Probable pterin-4-alpha-carbinolamine dehydratase, chloroplastic (ATP1) in Arabidopsis thaliana [Q9LU63]

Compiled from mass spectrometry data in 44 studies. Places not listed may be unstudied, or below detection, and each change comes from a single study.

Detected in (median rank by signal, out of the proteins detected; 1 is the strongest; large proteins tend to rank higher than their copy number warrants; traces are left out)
* whole plant: #820 of 4600 (5 studies, 220 to 1300)
* rosette: #830 of 3100 (4 studies, 590 to 1000)
* leaf: #940 of 2700 (10 studies, middle half 670 to 1400)
* shoot: #1100 of 3700 (3 studies, 1000 to 2000)
* seedling: #1200 of 4100 (18 studies, middle half 960 to 1500)
* seedling (Arabidopsis thaliana with Actinacidiphila bryophytorum): #1600 of 2400 (1 study)
* cell suspension culture: #2800 of 4800 (1 study)

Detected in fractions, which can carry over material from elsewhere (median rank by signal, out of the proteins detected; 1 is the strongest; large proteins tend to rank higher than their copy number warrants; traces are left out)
* chloroplasts: #870 of 3700 (1 study)
* cell suspension culture, soluble fraction: #1200 of 6000 (1 study)

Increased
* combined high light and chilling stress (72 h) vs control conditions, in Col-0, in rosette leaves of Arabidopsis thaliana Col-0 plants: 1.8× (n=3)
* clpc1 mutant vs wild type, in seedlings of Arabidopsis thaliana Col-0: 2.6× (n=3)
* gun1-101 clpc1 double mutant (20 days) vs wild type (11 days), in seedlings of Arabidopsis thaliana Col-0: 1.7× (n=3)
* 24 h white light vs 0 h (etiolated), in whole seedlings of Arabidopsis thaliana Col-0 grown 3 days in the dark: 2.6× (n=3)
* 48 h white light vs 0 h (etiolated), in whole seedlings of Arabidopsis thaliana Col-0 grown 3 days in the dark: 3.4× (n=3)
* 72 h white light vs 0 h (etiolated), in whole seedlings of Arabidopsis thaliana Col-0 grown 3 days in the dark: 3.4× (n=3)
* 96 h white light vs 0 h (etiolated), in whole seedlings of Arabidopsis thaliana Col-0 grown 3 days in the dark: 3.2× (n=3)
* light-grown vs dark-grown, in Arabidopsis thaliana cell suspension cultures: 3.2× (n=4)

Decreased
* simultaneous copper and iron deficiency vs control, in rosette leaves of hydroponically grown Arabidopsis thaliana Col-0 plants: 1.7× (n=4)
* pNHP2 line vs wild type, in leaves of 28-day-old Arabidopsis thaliana plants: 1.5× (n=3)
* Cvi-0 vs Col-0, imbibed seeds, monosomal fraction, in seeds of Arabidopsis thaliana accession Cvi-0 vs seeds of Arabidopsis thaliana accession Col-0: 4.5× (n=3)
* lincomycin vs untreated, in Col-0, in 6-day-old Arabidopsis thaliana Col-0 seedlings: 5.9× (n=3)
* lincomycin vs untreated, in gun1-102 mutant, in 6-day-old Arabidopsis thaliana gun1-102 mutant seedlings: 7.8× (n=3)
* nitrogen starvation vs control with nitrogen, in Arabidopsis thaliana Col-0 plants: 2× (n=4)
* nitrogen starvation vs control with nitrogen, in atg5 knockout, in Arabidopsis thaliana plants: 2.1× (n=4)
* nitrogen starvation vs control with nitrogen, in atg7 knockout, in Arabidopsis thaliana plants: 2.9× (n=4)
* nitrogen starvation vs control with nitrogen, in atg8 nine-gene mutant, in Arabidopsis thaliana plants: 2× (n=4)